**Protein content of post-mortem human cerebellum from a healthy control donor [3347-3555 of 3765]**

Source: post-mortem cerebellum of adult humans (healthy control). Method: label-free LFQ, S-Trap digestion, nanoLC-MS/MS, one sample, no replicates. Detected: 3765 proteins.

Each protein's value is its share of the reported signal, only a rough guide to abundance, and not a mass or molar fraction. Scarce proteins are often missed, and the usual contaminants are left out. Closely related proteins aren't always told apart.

SAMD14 (Sterile alpha motif domain-containing protein 14) [Q8IZD0]: 5.6 ppm; NUDCD1 (NudC domain-containing protein 1) [Q96RS6]: 5.5 ppm; JMJD7 (Bifunctional peptidase and (3S)-lysyl hydroxylase JMJD7) [P0C870]: 5.5 ppm; EPHB2 (Ephrin type-B receptor 2) [P29323]: 5.5 ppm; RGPD3/RGPD4/RGPD5/… (RanBP2-like and GRIP domain-containing protein 3) [A6NKT7]: 5.5 ppm; MEMO1 (Protein MEMO1) [Q9Y316]: 5.5 ppm; CCDC88A (Girdin) [Q3V6T2]: 5.5 ppm; HABP4 (Intracellular hyaluronan-binding protein 4) [Q5JVS0]: 5.5 ppm; PLPPR4 (Phospholipid phosphatase-related protein type 4) [Q7Z2D5]: 5.5 ppm; ERC2 (ERC protein 2) [O15083]: 5.5 ppm; MSI2 (RNA-binding protein Musashi homolog 2) [Q96DH6]: 5.5 ppm; CHM/CHML (Rab proteins geranylgeranyltransferase component A 1) [P24386]: 5.5 ppm; NAGA (Alpha-N-acetylgalactosaminidase) [P17050]: 5.5 ppm; EFHD1 (EF-hand domain-containing protein D1) [Q9BUP0]: 5.5 ppm; COQ10B (Coenzyme Q-binding protein COQ10 homolog B, mitochondrial) [Q9H8M1]: 5.5 ppm; TRIM46 (Tripartite motif-containing protein 46) [Q7Z4K8]: 5.5 ppm; KHDRBS3 (KH domain-containing, RNA-binding, signal transduction-associated protein 3) [O75525]: 5.5 ppm; FAM234B (Protein FAM234B) [A2RU67]: 5.4 ppm; ALDH1A3 (Retinaldehyde dehydrogenase 3) [P47895]: 5.4 ppm; PLEKHO2 (Pleckstrin homology domain-containing family O member 2) [Q8TD55]: 5.4 ppm; SIRT3 (NAD-dependent protein deacetylase sirtuin-3, mitochondrial) [Q9NTG7]: 5.4 ppm; PKIB (cAMP-dependent protein kinase inhibitor beta) [Q9C010]: 5.4 ppm; TPD52L1 (Tumor protein D53) [Q16890]: 5.4 ppm; TUBG1/TUBG2 (Tubulin gamma-1 chain) [P23258]: 5.4 ppm; PBDC1 (Protein PBDC1) [Q9BVG4]: 5.4 ppm; SYNM (Synemin) [O15061]: 5.4 ppm; RNF7 (RING-box protein 2) [Q9UBF6]: 5.4 ppm; DISP2 (Protein dispatched homolog 2) [A7MBM2]: 5.4 ppm; STUM (Protein stum homolog) [Q69YW2]: 5.3 ppm.
RBM15 (RNA-binding protein 15) [Q96T37]: 5.3 ppm; PYM1 (Partner of Y14 and mago) [Q9BRP8]: 5.3 ppm; LEMD2 (LEM domain-containing protein 2) [Q8NC56]: 5.3 ppm; CSK (Tyrosine-protein kinase CSK) [P41240]: 5.3 ppm; MRPS23 (Small ribosomal subunit protein mS23) [Q9Y3D9]: 5.3 ppm; FHIP2A (FHF complex subunit HOOK interacting protein 2A) [Q5W0V3]: 5.3 ppm; S100A9 (Protein S100-A9) [P06702]: 5.3 ppm; MRPL43 (Large ribosomal subunit protein mL43) [Q8N983]: 5.3 ppm; DCTN6 (Dynactin subunit 6) [O00399]: 5.2 ppm; PPAT (Amidophosphoribosyltransferase) [Q06203]: 5.2 ppm; STARD7 (StAR-related lipid transfer protein 7, mitochondrial) [Q9NQZ5]: 5.2 ppm; SEMA7A (Semaphorin-7A) [O75326]: 5.2 ppm; PMM1 (Phosphomannomutase 1) [Q92871]: 5.2 ppm; ATG16L1 (Autophagy-related protein 16-1) [Q676U5]: 5.2 ppm; MARK1 (Serine/threonine-protein kinase MARK1) [Q9P0L2]: 5.2 ppm; LRCH1 (Leucine-rich repeat and calponin homology domain-containing protein 1) [Q9Y2L9]: 5.2 ppm; LZTS3 (Leucine zipper putative tumor suppressor 3) [O60299]: 5.2 ppm; TAX1BP3 (Tax1-binding protein 3) [O14907]: 5.2 ppm; MRPL38 (Large ribosomal subunit protein mL38) [Q96DV4]: 5.2 ppm; TLE5 (TLE family member 5) [Q08117]: 5.2 ppm; SCAF4/SCAF8 (SR-related and CTD-associated factor 4) [O95104]: 5.1 ppm; SLC27A4 (Long-chain fatty acid transport protein 4) [Q6P1M0]: 5.1 ppm; PCDH9 (Protocadherin-9) [Q9HC56]: 5.1 ppm; AIFM3 (Apoptosis-inducing factor 3) [Q96NN9]: 5.1 ppm; PAK5 (Serine/threonine-protein kinase PAK 5) [Q9P286]: 5.1 ppm; IK (Protein Red) [Q13123]: 5.1 ppm; TRAPPC8 (Trafficking protein particle complex subunit 8) [Q9Y2L5]: 5.1 ppm; RPS6KA2 (Ribosomal protein S6 kinase alpha-2) [Q15349]: 5.1 ppm; CCDC177 (Coiled-coil domain-containing protein 177) [Q9NQR7]: 5.1 ppm.
MDC1 (Mediator of DNA damage checkpoint protein 1) [Q14676]: 5 ppm; STMN4 (Stathmin-4) [Q9H169]: 5 ppm; CLCC1 (Chloride channel CLIC-like protein 1) [Q96S66]: 5 ppm; MRPL1 (Large ribosomal subunit protein uL1m) [Q9BYD6]: 5 ppm; MINDY1 (Ubiquitin carboxyl-terminal hydrolase MINDY-1) [Q8N5J2]: 5 ppm; RANBP9 (Ran-binding protein 9) [Q96S59]: 5 ppm; CNTNAP5 (Contactin-associated protein-like 5) [Q8WYK1]: 5 ppm; GFOD1 (Glucose-fructose oxidoreductase domain-containing protein 1) [Q9NXC2]: 5 ppm; PIK3C2A (Phosphatidylinositol 4-phosphate 3-kinase C2 domain-containing subunit alpha) [O00443]: 5 ppm; BORCS5 (BLOC-1-related complex subunit 5) [Q969J3]: 4.9 ppm; GRIN2B (Glutamate receptor ionotropic, NMDA 2B) [Q13224]: 4.9 ppm; TARS3 (Threonine--tRNA ligase 2, cytoplasmic) [A2RTX5]: 4.9 ppm; ACSL4 (Long-chain-fatty-acid--CoA ligase 4) [O60488]: 4.8 ppm; COMMD10 (COMM domain-containing protein 10) [Q9Y6G5]: 4.8 ppm; CYLD (Ubiquitin carboxyl-terminal hydrolase CYLD) [Q9NQC7]: 4.8 ppm; UPF2 (Regulator of nonsense transcripts 2) [Q9HAU5]: 4.8 ppm; ENTPD2 (Ectonucleoside triphosphate diphosphohydrolase 2) [Q9Y5L3]: 4.8 ppm; ZC3H11B/ZC3H11A (Zinc finger CCCH domain-containing protein 11B) [A0A1B0GTU1]: 4.8 ppm; PLBD2 (Putative phospholipase B-like 2) [Q8NHP8]: 4.8 ppm; NOS1 (Nitric oxide synthase 1) [P29475]: 4.8 ppm; GGPS1 (Geranylgeranyl pyrophosphate synthase) [O95749]: 4.8 ppm; DAP3 (Small ribosomal subunit protein mS29) [P51398]: 4.7 ppm; ATRN (Attractin) [O75882]: 4.7 ppm; TBCK (TBC domain-containing protein kinase-like protein) [Q8TEA7]: 4.7 ppm; DENND10/DENND10P1 (DENN domain-containing protein 10) [Q8TCE6]: 4.7 ppm; COBL (Protein cordon-bleu) [O75128]: 4.7 ppm; NCK1 (SH2/SH3 adapter protein NCK1) [P16333]: 4.7 ppm; PDE1C (Dual specificity calcium/calmodulin-dependent 3',5'-cyclic nucleotide phosphodiesterase 1C) [Q14123]: 4.7 ppm; TM9SF4 (Transmembrane 9 superfamily member 4) [Q92544]: 4.7 ppm.
EIF4G3 (Eukaryotic translation initiation factor 4 gamma 3) [O43432]: 4.7 ppm; SNAP23 (Synaptosomal-associated protein 23) [O00161]: 4.7 ppm; TAOK2 (Serine/threonine-protein kinase TAO2) [Q9UL54]: 4.7 ppm; SMARCD1 (SWI/SNF-related matrix-associated actin-dependent regulator of chromatin subfamily D member 1) [Q96GM5]: 4.7 ppm; NAA35 (N-alpha-acetyltransferase 35, NatC auxiliary subunit) [Q5VZE5]: 4.7 ppm; USP46 (Ubiquitin carboxyl-terminal hydrolase 46) [P62068]: 4.6 ppm; CD99 (CD99 antigen) [P14209]: 4.6 ppm; XPO4 (Exportin-4) [Q9C0E2]: 4.6 ppm; NISCH (Nischarin) [Q9Y2I1]: 4.6 ppm; ILK (Scaffold protein ILK) [Q13418]: 4.6 ppm; ITGB8 (Integrin beta-8) [P26012]: 4.6 ppm; CD82 (CD82 antigen) [P27701]: 4.6 ppm; GPT (Alanine aminotransferase 1) [P24298]: 4.6 ppm; PDE2A (cGMP-dependent 3',5'-cyclic phosphodiesterase) [O00408]: 4.6 ppm; COMMD9 (COMM domain-containing protein 9) [Q9P000]: 4.6 ppm; CRELD1 (Protein disulfide isomerase CRELD1) [Q96HD1]: 4.6 ppm; ISCA2 (Iron-sulfur cluster assembly 2 homolog, mitochondrial) [Q86U28]: 4.5 ppm; PLXNA4 (Plexin-A4) [Q9HCM2]: 4.5 ppm; SMAP2 (Stromal membrane-associated protein 2) [Q8WU79]: 4.5 ppm; PIK3R4 (Phosphoinositide 3-kinase regulatory subunit 4) [Q99570]: 4.5 ppm; RUFY2 (RUN and FYVE domain-containing protein 2) [Q8WXA3]: 4.5 ppm; PPM1L (Protein phosphatase 1L) [Q5SGD2]: 4.5 ppm; NPC1 (NPC intracellular cholesterol transporter 1) [O15118]: 4.5 ppm; CHERP (Calcium homeostasis endoplasmic reticulum protein) [Q8IWX8]: 4.5 ppm; MAVS (Mitochondrial antiviral-signaling protein) [Q7Z434]: 4.4 ppm; STON1 (Stonin-1) [Q9Y6Q2]: 4.4 ppm; SEZ6L2 (Seizure 6-like protein 2) [Q6UXD5]: 4.4 ppm; CXXC5 (CXXC-type zinc finger protein 5) [Q7LFL8]: 4.4 ppm; AMACR (Alpha-methylacyl-CoA racemase) [Q9UHK6]: 4.4 ppm.
SGPL1 (Sphingosine-1-phosphate lyase 1) [O95470]: 4.4 ppm; ARL6 (ADP-ribosylation factor-like protein 6) [Q9H0F7]: 4.4 ppm; NUDT15 (Nucleotide triphosphate diphosphatase NUDT15) [Q9NV35]: 4.4 ppm; SPARC (SPARC) [P09486]: 4.4 ppm; PDXDC1 (Pyridoxal-dependent decarboxylase domain-containing protein 1) [Q6P996]: 4.4 ppm; FDX2 (Ferredoxin-2, mitochondrial) [Q6P4F2]: 4.4 ppm; RPL36A (Large ribosomal subunit protein eL42) [P83881]: 4.4 ppm; RRAS (Ras-related protein R-Ras) [P10301]: 4.3 ppm; SIPA1L1 (Signal-induced proliferation-associated 1-like protein 1) [O43166]: 4.3 ppm; MAGI1 (Membrane-associated guanylate kinase, WW and PDZ domain-containing protein 1) [Q96QZ7]: 4.3 ppm; FAM171A1 (Protein FAM171A1) [Q5VUB5]: 4.3 ppm; PBLD (Phenazine biosynthesis-like domain-containing protein) [P30039]: 4.3 ppm; ITGB4 (Integrin beta-4) [P16144]: 4.3 ppm; SPCS2 (Signal peptidase complex subunit 2) [Q15005]: 4.2 ppm; RASA1 (Ras GTPase-activating protein 1) [P20936]: 4.2 ppm; NIPSNAP3B (Protein NipSnap homolog 3B) [Q9BS92]: 4.2 ppm; PRPS2 (Ribose-phosphate pyrophosphokinase 2) [P11908]: 4.2 ppm; OPHN1 (Oligophrenin-1) [O60890]: 4.2 ppm; NBAS (NBAS subunit of NRZ tethering complex) [A2RRP1]: 4.2 ppm; SVOP (Synaptic vesicle 2-related protein) [Q8N4V2]: 4.2 ppm; CLCN6 (H(+)/Cl(-) exchange transporter 6) [P51797]: 4.2 ppm; PANK2 (Pantothenate kinase 2, mitochondrial) [Q9BZ23]: 4.2 ppm; USP15 (Ubiquitin carboxyl-terminal hydrolase 15) [Q9Y4E8]: 4.2 ppm; PLEKHA6 (Pleckstrin homology domain-containing family A member 6) [Q9Y2H5]: 4.2 ppm; CACNG8 (Voltage-dependent calcium channel gamma-8 subunit) [Q8WXS5]: 4.2 ppm; ALG1 (Chitobiosyldiphosphodolichol beta-mannosyltransferase) [Q9BT22]: 4.2 ppm; PKIA (cAMP-dependent protein kinase inhibitor alpha) [P61925]: 4.2 ppm; MRPL39 (Large ribosomal subunit protein mL39) [Q9NYK5]: 4.2 ppm; CPLX4 (Complexin-4) [Q7Z7G2]: 4.2 ppm.
PRAG1 (Inactive tyrosine-protein kinase PRAG1) [Q86YV5]: 4.2 ppm; C2CD2 (C2 domain-containing protein 2) [Q9Y426]: 4.1 ppm; WDR91 (WD repeat-containing protein 91) [A4D1P6]: 4.1 ppm; LPCAT3 (Lysophospholipid acyltransferase 5) [Q6P1A2]: 4.1 ppm; SMPD3 (Sphingomyelin phosphodiesterase 3) [Q9NY59]: 4.1 ppm; VPS25 (Vacuolar protein-sorting-associated protein 25) [Q9BRG1]: 4.1 ppm; YIF1B (Protein YIF1B) [Q5BJH7]: 4.1 ppm; PABPC4 (Polyadenylate-binding protein 4) [Q13310]: 4.1 ppm; ENTPD1 (Ectonucleoside triphosphate diphosphohydrolase 1) [P49961]: 4.1 ppm; BRINP1 (BMP/retinoic acid-inducible neural-specific protein 1) [O60477]: 4.1 ppm; PRTFDC1 (Phosphoribosyltransferase domain-containing protein 1) [Q9NRG1]: 4.1 ppm; TUBGCP3 (Gamma-tubulin complex component 3) [Q96CW5]: 4.1 ppm; HIF1AN (Hypoxia-inducible factor 1-alpha inhibitor) [Q9NWT6]: 4.1 ppm; LTF (Lactotransferrin) [P02788]: 4.1 ppm; PHIP (PH-interacting protein) [Q8WWQ0]: 4 ppm; ATE1 (Arginyl-tRNA--protein transferase 1) [O95260]: 4 ppm; TUBGCP2 (Gamma-tubulin complex component 2) [Q9BSJ2]: 4 ppm; PLEKHA5 (Pleckstrin homology domain-containing family A member 5) [Q9HAU0]: 4 ppm; ITIH2 (Inter-alpha-trypsin inhibitor heavy chain H2) [P19823]: 4 ppm; STAMBP (STAM-binding protein) [O95630]: 4 ppm; PSPH (Phosphoserine phosphatase) [P78330]: 4 ppm; POLRMT (DNA-directed RNA polymerase, mitochondrial) [O00411]: 4 ppm; SWAP70 (Switch-associated protein 70) [Q9UH65]: 4 ppm; MIOS (GATOR2 complex protein MIOS) [Q9NXC5]: 3.9 ppm; ITGA6 (Integrin alpha-6) [P23229]: 3.9 ppm; EGLN1 (Egl nine homolog 1) [Q9GZT9]: 3.9 ppm; CHAMP1 (Chromosome alignment-maintaining phosphoprotein 1) [Q96JM3]: 3.9 ppm; RAPGEF2 (Rap guanine nucleotide exchange factor 2) [Q9Y4G8]: 3.9 ppm; CLCN4 (H(+)/Cl(-) exchange transporter 4) [P51793]: 3.9 ppm.
SKIC3 (Superkiller complex protein 3) [Q6PGP7]: 3.9 ppm; FBXO3 (F-box only protein 3) [Q9UK99]: 3.9 ppm; SCN3B (Sodium channel regulatory subunit beta-3) [Q9NY72]: 3.9 ppm; ARHGEF6 (Rho guanine nucleotide exchange factor 6) [Q15052]: 3.8 ppm; VPS41 (Vacuolar protein sorting-associated protein 41 homolog) [P49754]: 3.8 ppm; THOC3 (THO complex subunit 3) [Q96J01]: 3.8 ppm; STAU2 (Double-stranded RNA-binding protein Staufen homolog 2) [Q9NUL3]: 3.8 ppm; PEX5L (PEX5-related protein) [Q8IYB4]: 3.8 ppm; DKC1 (H/ACA ribonucleoprotein complex subunit DKC1) [O60832]: 3.8 ppm; IDS (Iduronate 2-sulfatase) [P22304]: 3.8 ppm; REEP1 (Receptor expression-enhancing protein 1) [Q9H902]: 3.8 ppm; FBXL20 (F-box/LRR-repeat protein 20) [Q96IG2]: 3.8 ppm; B4GAT1 (Beta-1,4-glucuronyltransferase 1) [O43505]: 3.8 ppm; PLXDC2 (Plexin domain-containing protein 2) [Q6UX71]: 3.8 ppm; MBNL2/MBNL3/MBNL1 (Muscleblind-like protein 2) [Q5VZF2]: 3.8 ppm; MAP2K6 (Dual specificity mitogen-activated protein kinase kinase 6) [P52564]: 3.8 ppm; PEX14 (Peroxisomal membrane protein PEX14) [O75381]: 3.8 ppm; DDX18 (ATP-dependent RNA helicase DDX18) [Q9NVP1]: 3.7 ppm; APBA2 (Amyloid-beta A4 precursor protein-binding family A member 2) [Q99767]: 3.7 ppm; PPIP5K1 (Inositol hexakisphosphate and diphosphoinositol-pentakisphosphate kinase 1) [Q6PFW1]: 3.7 ppm; ADCY8 (Adenylate cyclase type 8) [P40145]: 3.7 ppm; ZMYND8 (MYND-type zinc finger-containing chromatin reader ZMYND8) [Q9ULU4]: 3.7 ppm; HDHD2 (Haloacid dehalogenase-like hydrolase domain-containing protein 2) [Q9H0R4]: 3.7 ppm; CABP1 (Calcium-binding protein 1) [Q9NZU7]: 3.7 ppm; FASTKD5 (FAST kinase domain-containing protein 5, mitochondrial) [Q7L8L6]: 3.6 ppm; SPATS2L (SPATS2-like protein) [Q9NUQ6]: 3.6 ppm; ARHGEF11 (Rho guanine nucleotide exchange factor 11) [O15085]: 3.6 ppm; KNG1 (Kininogen-1) [P01042]: 3.6 ppm; NRIP3 (Nuclear receptor-interacting protein 3) [Q9NQ35]: 3.6 ppm.
ANO8 (Anoctamin-8) [Q9HCE9]: 3.6 ppm; TK2 (Thymidine kinase 2, mitochondrial) [O00142]: 3.6 ppm; FLNC (Filamin-C) [Q14315]: 3.6 ppm; TACC1 (Transforming acidic coiled-coil-containing protein 1) [O75410]: 3.6 ppm; EXOC6B (Exocyst complex component 6B) [Q9Y2D4]: 3.6 ppm; RCAN2 (Calcipressin-2) [Q14206]: 3.5 ppm.